**Arabidopsis thaliana At1g80170 (Probable polygalacturonase At1g80170)**

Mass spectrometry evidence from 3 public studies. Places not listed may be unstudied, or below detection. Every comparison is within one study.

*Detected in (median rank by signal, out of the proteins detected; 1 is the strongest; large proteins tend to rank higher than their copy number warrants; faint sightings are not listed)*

- leaf trichomes: rank 190 of 940 (1 study)
- root: rank 4900 of 7800 (2 studies, 4700 to 5200)

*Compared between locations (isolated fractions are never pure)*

- purified trichomes vs trichome-depleted leaf [Arabidopsis thaliana]: quantified only in Purified trichomes (n=4)